Title: ACTN1 Actinin alpha 1, Canis lupus

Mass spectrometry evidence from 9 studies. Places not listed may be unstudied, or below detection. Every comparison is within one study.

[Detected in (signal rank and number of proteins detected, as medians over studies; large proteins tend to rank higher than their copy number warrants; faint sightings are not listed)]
mammary tumor | rank 98 of 2000 (1 study)
endothelial colony-forming cells | rank 300 of 7200 (1 study)
mammary gland stroma | rank 100 of 160 (1 study)
SI-6 cells (Canis lupus familiaris with Influenza A virus) | rank 320 of 1300 (1 study)
MDCK cells (Canis lupus familiaris with Influenza A virus) | rank 350 of 1300 (1 study)

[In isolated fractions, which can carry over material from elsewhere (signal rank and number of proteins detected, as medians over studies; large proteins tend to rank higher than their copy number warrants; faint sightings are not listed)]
adipose-derived mesenchymal stem cells, culture medium | rank 24 of 580 (2 studies, 14 to 33)
cecum, mucus | rank 110 of 2700 (1 study)
MDCK cells, extracellular vesicles | rank 51 of 570 (1 study)
ileum, mucus | rank 140 of 3100 (1 study)
distal colon, mucus | rank 160 of 3600 (1 study)
proximal colon, mucus | rank 150 of 3200 (1 study)
jejunum, mucus | rank 170 of 3500 (1 study)
duodenum, mucus | rank 210 of 3300 (1 study)

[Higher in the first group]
laser-capture microdissected stroma of canine simple mammary carcinoma tissue | cancer-associated stroma vs matched normal stroma | 2.4-fold (n=14)

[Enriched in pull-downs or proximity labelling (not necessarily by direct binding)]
streptavidin pull-downs of APEX2 proximity-labelled proteins from MDCK-II cells | Pals1-APEX2-EGFP with H2O2 (0 min) vs no-peroxide control | 41-fold (n=3)